# Enterococcus faecalis metG Methionine--tRNA ligase [Q837B3]

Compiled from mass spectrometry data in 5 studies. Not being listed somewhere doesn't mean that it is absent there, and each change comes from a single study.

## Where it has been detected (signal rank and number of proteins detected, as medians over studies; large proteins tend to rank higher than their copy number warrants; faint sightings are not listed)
cultured cells — no. 190 of 1700 (3 studies, 50 to 650)
biofilm (Proteus mirabilis with Enterococcus faecalis) — no. 410 of 5000 (1 study)

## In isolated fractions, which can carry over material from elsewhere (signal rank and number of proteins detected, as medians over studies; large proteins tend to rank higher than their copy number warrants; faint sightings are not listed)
cultured cells, soluble fraction — no. 280 of 1500 (1 study)